# CYP71A20 (Cytochrome P450 71A20), Arabidopsis thaliana [Q9T0K2]

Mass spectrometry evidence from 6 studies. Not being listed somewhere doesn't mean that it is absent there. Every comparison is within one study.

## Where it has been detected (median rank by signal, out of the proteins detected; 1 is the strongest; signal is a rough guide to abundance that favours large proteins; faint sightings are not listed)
root [#1800 of 5500 (4 studies, 560 to 2400)]

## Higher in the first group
jasmonic acid vs control medium [chromatin-enriched fraction of 5-day-old etiolated Arabidopsis thaliana al6 mutant seedling shoots]: quantified only in al6 JA (n=3)
carbon starvation vs control with carbon, in atg5 knockout [Arabidopsis thaliana plants]: 5.9-fold (n=4)
nitrogen starvation vs control with nitrogen, in atg7 knockout [Arabidopsis thaliana plants]: 3.8-fold (n=4)